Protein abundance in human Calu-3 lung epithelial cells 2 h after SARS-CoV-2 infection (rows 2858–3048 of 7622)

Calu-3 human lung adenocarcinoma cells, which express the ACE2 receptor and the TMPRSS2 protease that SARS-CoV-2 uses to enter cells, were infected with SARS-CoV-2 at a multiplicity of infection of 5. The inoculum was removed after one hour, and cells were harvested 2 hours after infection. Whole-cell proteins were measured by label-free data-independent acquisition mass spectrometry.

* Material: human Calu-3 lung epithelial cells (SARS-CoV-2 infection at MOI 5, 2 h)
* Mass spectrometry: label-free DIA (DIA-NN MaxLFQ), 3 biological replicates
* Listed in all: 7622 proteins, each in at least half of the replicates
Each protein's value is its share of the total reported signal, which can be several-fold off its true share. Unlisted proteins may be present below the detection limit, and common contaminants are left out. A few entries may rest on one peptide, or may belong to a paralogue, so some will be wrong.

SMC4 (Structural maintenance of chromosomes protein 4) [Q9NTJ3]: 42 ppm; QRICH1 (Transcriptional regulator QRICH1) [Q2TAL8]: 42 ppm; SEC14L2 (SEC14-like protein 2) [O76054]: 42 ppm; KHDRBS3 (KH domain-containing, RNA-binding, signal transduction-associated protein 3) [O75525]: 42 ppm; TRMT6 (tRNA (adenine(58)-N(1))-methyltransferase non-catalytic subunit TRM6) [Q9UJA5]: 42 ppm; ACSF3 (Malonate--CoA ligase ACSF3, mitochondrial) [Q4G176]: 41 ppm; RBM12B (RNA-binding protein 12B) [Q8IXT5]: 41 ppm; RHOG (Rho-related GTP-binding protein RhoG) [P84095]: 41 ppm; CGAS (Cyclic GMP-AMP synthase) [Q8N884]: 41 ppm; MUC20 (Mucin-20) [A0A0G2JN31]: 41 ppm; CHMP2B (Charged multivesicular body protein 2b) [Q9UQN3]: 41 ppm; UBE2A (Ubiquitin-conjugating enzyme E2 A) [P49459]: 41 ppm; UBE2C (Ubiquitin-conjugating enzyme E2 C) [O00762]: 41 ppm; CASP6 (Caspase-6) [P55212]: 41 ppm; ATP6V0A2 (V-type proton ATPase 116 kDa subunit a 2) [Q9Y487]: 41 ppm; SCAMP1 (Secretory carrier-associated membrane protein 1) [O15126]: 41 ppm.
GTF3C5 (General transcription factor 3C polypeptide 5) [Q9Y5Q8]: 41 ppm; CCDC43 (Coiled-coil domain-containing protein 43) [Q96MW1]: 41 ppm; TK1 (Thymidine kinase, cytosolic) [P04183]: 41 ppm; CLPX (ATP-dependent clpX-like chaperone, mitochondrial) [O76031]: 41 ppm; OXCT1 (Succinyl-CoA:3-ketoacid coenzyme A transferase 1, mitochondrial) [P55809]: 41 ppm; TMEM214 (Transmembrane protein 214) [Q6NUQ4]: 41 ppm; RAB27A (Ras-related protein Rab-27A) [P51159]: 41 ppm; EXOC8 (Exocyst complex component 8) [Q8IYI6]: 41 ppm; DDI2 (Protein DDI1 homolog 2) [Q5TDH0]: 41 ppm; CRADD (Death domain-containing protein CRADD) [P78560]: 41 ppm; RPE (Ribulose-phosphate 3-epimerase) [Q96AT9]: 41 ppm; AHCTF1 (Protein ELYS) [Q8WYP5]: 41 ppm; PHLDA1 (Pleckstrin homology-like domain family A member 1) [Q8WV24]: 41 ppm; ASCC2 (Activating signal cointegrator 1 complex subunit 2) [Q9H1I8]: 41 ppm; EIF2D (Eukaryotic translation initiation factor 2D) [P41214]: 41 ppm; SCO2 (Protein SCO2 homolog, mitochondrial) [O43819]: 41 ppm.
RNF40 (E3 ubiquitin-protein ligase BRE1B) [O75150]: 41 ppm; MRPS25 (Small ribosomal subunit protein mS25) [P82663]: 41 ppm; TOM1 (Target of Myb1 membrane trafficking protein) [O60784]: 41 ppm; EXOSC8 (Exosome complex component RRP43) [Q96B26]: 41 ppm; HTRA2 (Serine protease HTRA2, mitochondrial) [O43464]: 41 ppm; ARHGDIB (Rho GDP-dissociation inhibitor 2) [P52566]: 41 ppm; POLR2D (DNA-directed RNA polymerase II subunit RPB4) [O15514]: 41 ppm; SUCO (SUN domain-containing ossification factor) [Q9UBS9]: 41 ppm; GPC1 (Glypican-1) [P35052]: 41 ppm; SAFB2 (Scaffold attachment factor B2) [Q14151]: 41 ppm; GOLM2 (Protein GOLM2) [Q6P4E1]: 41 ppm; ATP6AP2 (Renin receptor) [O75787]: 41 ppm; STRN4 (Striatin-4) [Q9NRL3]: 41 ppm; VPS53 (Vacuolar protein sorting-associated protein 53 homolog) [Q5VIR6]: 41 ppm; RTCA (RNA 3'-terminal phosphate cyclase) [O00442]: 41 ppm; STAMBP (STAM-binding protein) [O95630]: 41 ppm.
YIPF6 (Protein YIPF6) [Q96EC8]: 41 ppm; PFKM (ATP-dependent 6-phosphofructokinase, muscle type) [P08237]: 41 ppm; CHERP (Calcium homeostasis endoplasmic reticulum protein) [Q8IWX8]: 41 ppm; PLRG1 (Pleiotropic regulator 1) [O43660]: 41 ppm; ATPAF1 (ATP synthase mitochondrial F1 complex assembly factor 1) [Q5TC12]: 41 ppm; FAM136A (Protein FAM136A) [Q96C01]: 41 ppm; ARFGEF1 (Brefeldin A-inhibited guanine nucleotide-exchange protein 1) [Q9Y6D6]: 41 ppm; RCL1 (RNA 3'-terminal phosphate cyclase-like protein) [Q9Y2P8]: 41 ppm; CCDC86 (Coiled-coil domain-containing protein 86) [Q9H6F5]: 41 ppm; IMP4 (U3 small nucleolar ribonucleoprotein protein IMP4) [Q96G21]: 40 ppm; KPNA3 (Importin subunit alpha-4) [O00505]: 40 ppm; PTP4A1 (Protein tyrosine phosphatase type IVA 1) [Q93096]: 40 ppm; ARIH1 (E3 ubiquitin-protein ligase ARIH1) [Q9Y4X5]: 40 ppm; ERLEC1 (Endoplasmic reticulum lectin 1) [Q96DZ1]: 40 ppm; AKAP12 (A-kinase anchor protein 12) [Q02952]: 40 ppm; NUDT4 (Diphosphoinositol polyphosphate phosphohydrolase 2) [Q9NZJ9]: 40 ppm.
MRPL28 (Large ribosomal subunit protein bL28m) [Q13084]: 40 ppm; ARHGAP17 (Rho GTPase-activating protein 17) [Q68EM7]: 40 ppm; SUPT6H (Transcription elongation factor SPT6) [Q7KZ85]: 40 ppm; TGFB1 (Transforming growth factor beta-1 proprotein) [P01137]: 40 ppm; PTPRK (Receptor-type tyrosine-protein phosphatase kappa) [Q15262]: 40 ppm; EHBP1 (EH domain-binding protein 1) [Q8NDI1]: 40 ppm; ARFGEF2 (Brefeldin A-inhibited guanine nucleotide-exchange protein 2) [Q9Y6D5]: 40 ppm; GSK3A (Glycogen synthase kinase-3 alpha) [P49840]: 40 ppm; PTPN2 (Tyrosine-protein phosphatase non-receptor type 2) [P17706]: 40 ppm; RIGI (Antiviral innate immune response receptor RIG-I) [O95786]: 40 ppm; CLIP1 (CAP-Gly domain-containing linker protein 1) [P30622]: 40 ppm; YES1 (Tyrosine-protein kinase Yes) [P07947]: 40 ppm; SH3GLB2 (Endophilin-B2) [Q9NR46]: 40 ppm; TIGAR (Fructose-2,6-bisphosphatase TIGAR) [Q9NQ88]: 40 ppm; EXOC3 (Exocyst complex component 3) [O60645]: 40 ppm; PDXP (Chronophin) [Q96GD0]: 40 ppm.
JAK1 (Tyrosine-protein kinase JAK1) [P23458]: 40 ppm; VPS50 (Syndetin) [Q96JG6]: 40 ppm; SDHD (Succinate dehydrogenase [ubiquinone] cytochrome b small subunit, mitochondrial) [O14521]: 40 ppm; PPP2R3A (Serine/threonine-protein phosphatase 2A regulatory subunit B'' subunit alpha) [Q06190]: 40 ppm; USP8 (Ubiquitin carboxyl-terminal hydrolase 8) [P40818]: 40 ppm; PGAP3 (GPI-specific phospholipase A2-like PGAP3) [Q96FM1]: 40 ppm; TRNT1 (CCA tRNA nucleotidyltransferase 1, mitochondrial) [Q96Q11]: 40 ppm; FDXR (NADPH:adrenodoxin oxidoreductase, mitochondrial) [P22570]: 40 ppm; RDH13 (Retinol dehydrogenase 13) [Q8NBN7]: 40 ppm; TRADD (Tumor necrosis factor receptor type 1-associated DEATH domain protein) [Q15628]: 40 ppm; PQBP1 (Polyglutamine-binding protein 1) [O60828]: 40 ppm; PTTG1IP (Pituitary tumor-transforming gene 1 protein-interacting protein) [P53801]: 40 ppm; RRP15 (RRP15-like protein) [Q9Y3B9]: 40 ppm; BCL10 (B-cell lymphoma/leukemia 10) [O95999]: 40 ppm; ATP5PF (ATP synthase peripheral stalk subunit F6, mitochondrial) [P18859]: 40 ppm; RIDA (2-iminobutanoate/2-iminopropanoate deaminase) [P52758]: 40 ppm.
TIMM17B (Mitochondrial import inner membrane translocase subunit Tim17-B) [O60830]: 40 ppm; DNAJC2 (DnaJ homolog subfamily C member 2) [Q99543]: 40 ppm; PTRH2 (Peptidyl-tRNA hydrolase 2, mitochondrial) [Q9Y3E5]: 40 ppm; VAMP7 (Vesicle-associated membrane protein 7) [P51809]: 40 ppm; NAGLU (Alpha-N-acetylglucosaminidase) [P54802]: 40 ppm; DPP9 (Dipeptidyl peptidase 9) [Q86TI2]: 40 ppm; WTAP (Pre-mRNA-splicing regulator WTAP) [Q15007]: 40 ppm; SLC35A2 (UDP-galactose translocator) [P78381]: 39 ppm; CREB1 (Cyclic AMP-responsive element-binding protein 1) [P16220]: 39 ppm; GOPC (Golgi-associated PDZ and coiled-coil motif-containing protein) [Q9HD26]: 39 ppm; DDX19B (ATP-dependent RNA helicase DDX19B) [Q9UMR2]: 39 ppm; EEA1 (Early endosome antigen 1) [Q15075]: 39 ppm; TP53BP1 (TP53-binding protein 1) [Q12888]: 39 ppm; SEC11C (Signal peptidase complex catalytic subunit SEC11C) [Q9BY50]: 39 ppm; UBQLN4 (Ubiquilin-4) [Q9NRR5]: 39 ppm; APPL1 (DCC-interacting protein 13-alpha) [Q9UKG1]: 39 ppm.
TEX10 (Testis-expressed protein 10) [Q9NXF1]: 39 ppm; SSU72 (RNA polymerase II subunit A C-terminal domain phosphatase SSU72) [Q9NP77]: 39 ppm; SDSL (Serine dehydratase-like) [Q96GA7]: 39 ppm; CHRAC1 (Chromatin accessibility complex protein 1) [Q9NRG0]: 39 ppm; GPX2 (Glutathione peroxidase 2) [P18283]: 39 ppm; STRN (Striatin) [O43815]: 39 ppm; PDE6D (Retinal rod rhodopsin-sensitive cGMP 3',5'-cyclic phosphodiesterase subunit delta) [O43924]: 39 ppm; KRR1 (KRR1 small subunit processome component homolog) [Q13601]: 39 ppm; HAX1 (HCLS1-associated protein X-1) [O00165]: 39 ppm; BCR (Breakpoint cluster region protein) [P11274]: 39 ppm; SCAF4 (SR-related and CTD-associated factor 4) [O95104]: 39 ppm; EPS8L1 (Epidermal growth factor receptor kinase substrate 8-like protein 1) [Q8TE68]: 39 ppm; UCK2 (Uridine-cytidine kinase 2) [Q9BZX2]: 39 ppm; TPD52L1 (Tumor protein D53) [Q16890]: 39 ppm; NUP85 (Nuclear pore complex protein Nup85) [Q9BW27]: 39 ppm; EPHA2 (Ephrin type-A receptor 2) [P29317]: 39 ppm.
MTA3 (Metastasis-associated protein MTA3) [Q9BTC8]: 39 ppm; ZMYND8 (MYND-type zinc finger-containing chromatin reader ZMYND8) [Q9ULU4]: 39 ppm; TMT1B (Thiol S-methyltransferase TMT1B) [Q6UX53]: 39 ppm; VAMP8 (Vesicle-associated membrane protein 8) [Q9BV40]: 39 ppm; KCTD15 (BTB/POZ domain-containing protein KCTD15) [Q96SI1]: 39 ppm; DNAJC19 (Mitochondrial import inner membrane translocase subunit TIM14) [Q96DA6]: 39 ppm; TCEAL4 (Transcription elongation factor A protein-like 4) [Q96EI5]: 39 ppm; NGDN (Neuroguidin) [Q8NEJ9]: 39 ppm; PIK3C3 (Phosphatidylinositol 3-kinase catalytic subunit type 3) [Q8NEB9]: 39 ppm; CAP2 (Adenylyl cyclase-associated protein 2) [P40123]: 39 ppm; TM9SF1 (Transmembrane 9 superfamily member 1) [O15321]: 39 ppm; CASP10 (Caspase-10) [Q92851]: 39 ppm; STX4 (Syntaxin-4) [Q12846]: 39 ppm; TRAPPC4 (Trafficking protein particle complex subunit 4) [Q9Y296]: 39 ppm; ROCK1 (Rho-associated protein kinase 1) [Q13464]: 39 ppm; ARHGAP27 (Rho GTPase-activating protein 27) [Q6ZUM4]: 39 ppm.
DHX30 (ATP-dependent RNA helicase DHX30) [Q7L2E3]: 39 ppm; AHCYL2 (Adenosylhomocysteinase 3) [Q96HN2]: 39 ppm; DDX41 (Probable ATP-dependent RNA helicase DDX41) [Q9UJV9]: 39 ppm; ADGRG1 (Adhesion G-protein coupled receptor G1) [Q9Y653]: 39 ppm; TRIP6 (Thyroid receptor-interacting protein 6) [Q15654]: 39 ppm; MEPCE (7SK snRNA methylphosphate capping enzyme) [Q7L2J0]: 39 ppm; KIF2C (Kinesin-like protein KIF2C) [Q99661]: 39 ppm; EPN1 (Epsin-1) [Q9Y6I3]: 39 ppm; IMPDH1 (Inosine-5'-monophosphate dehydrogenase 1) [P20839]: 39 ppm; GFM2 (Ribosome-releasing factor 2, mitochondrial) [Q969S9]: 39 ppm; EXOSC2 (Exosome complex component RRP4) [Q13868]: 39 ppm; TPBG (Trophoblast glycoprotein) [Q13641]: 39 ppm; HGD (Homogentisate 1,2-dioxygenase) [Q93099]: 39 ppm; LRRC40 (Leucine-rich repeat-containing protein 40) [Q9H9A6]: 39 ppm; UEVLD (Ubiquitin-conjugating enzyme E2 variant 3) [Q8IX04]: 39 ppm; MRPL17 (Large ribosomal subunit protein bL17m) [Q9NRX2]: 39 ppm.
EXOSC7 (Exosome complex component RRP42) [Q15024]: 39 ppm; ACSL5 (Long-chain-fatty-acid--CoA ligase 5) [Q9ULC5]: 38 ppm; PXMP2 (Peroxisomal membrane protein 2) [Q9NR77]: 38 ppm; AGTRAP (Type-1 angiotensin II receptor-associated protein) [Q6RW13]: 38 ppm; ATP6V1F (V-type proton ATPase subunit F) [Q16864]: 38 ppm; MUC5AC (Mucin-5AC) [P98088]: 38 ppm; EXOSC4 (Exosome complex component RRP41) [Q9NPD3]: 38 ppm; SNF8 (Vacuolar-sorting protein SNF8) [Q96H20]: 38 ppm; EIPR1 (EARP and GARP complex-interacting protein 1) [Q53HC9]: 38 ppm; SGPP1 (Sphingosine-1-phosphate phosphatase 1) [Q9BX95]: 38 ppm; ARFGAP3 (ADP-ribosylation factor GTPase-activating protein 3) [Q9NP61]: 38 ppm; MRPS33 (Small ribosomal subunit protein mS33) [Q9Y291]: 38 ppm; BPNT2 (Golgi-resident adenosine 3',5'-bisphosphate 3'-phosphatase) [Q9NX62]: 38 ppm; GTF3C3 (General transcription factor 3C polypeptide 3) [Q9Y5Q9]: 38 ppm; PATL1 (Protein PAT1 homolog 1) [Q86TB9]: 38 ppm; VIL1 (Villin-1) [P09327]: 38 ppm.
PPP4R2 (Serine/threonine-protein phosphatase 4 regulatory subunit 2) [Q9NY27]: 38 ppm; FTH1 (Ferritin heavy chain) [P02794]: 38 ppm; WDR45B (WD repeat domain phosphoinositide-interacting protein 3) [Q5MNZ6]: 38 ppm; EDEM3 (ER degradation-enhancing alpha-mannosidase-like protein 3) [Q9BZQ6]: 38 ppm; C11orf54 (Ester hydrolase C11orf54) [Q9H0W9]: 38 ppm; IPO8 (Importin-8) [O15397]: 38 ppm; GAK (Cyclin-G-associated kinase) [O14976]: 38 ppm; PTDSS1 (Phosphatidylserine synthase 1) [P48651]: 38 ppm; MSI2 (RNA-binding protein Musashi homolog 2) [Q96DH6]: 38 ppm; MRPS35 (Small ribosomal subunit protein mS35) [P82673]: 38 ppm; MGRN1 (E3 ubiquitin-protein ligase MGRN1) [O60291]: 38 ppm; ZNF622 (Cytoplasmic 60S subunit biogenesis factor ZNF622) [Q969S3]: 38 ppm; SH2D4A (SH2 domain-containing protein 4A) [Q9H788]: 38 ppm; RIF1 (Telomere-associated protein RIF1) [Q5UIP0]: 38 ppm; EDC3 (Enhancer of mRNA-decapping protein 3) [Q96F86]: 38 ppm.